**NEK9 (NIMA related kinase 9) in Bos taurus**

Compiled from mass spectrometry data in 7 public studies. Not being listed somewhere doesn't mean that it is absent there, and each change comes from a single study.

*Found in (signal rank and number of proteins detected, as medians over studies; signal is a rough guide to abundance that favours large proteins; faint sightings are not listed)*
- arcuate nucleus | no. 1100 of 4300 (1 study)
- testis | no. 1700 of 4400 (1 study)
- kidney | no. 2200 of 5200 (1 study)
- submandibular gland | no. 1900 of 3100 (1 study)
- MDBK cells | no. 2100 of 3100 (1 study)
- MDBK cells (Bos taurus with Caprine alphaherpesvirus 1) | no. 2100 of 3100 (1 study)
- anterior pituitary | no. 2500 of 3800 (1 study)
- myoblasts | no. 3200 of 4800 (1 study)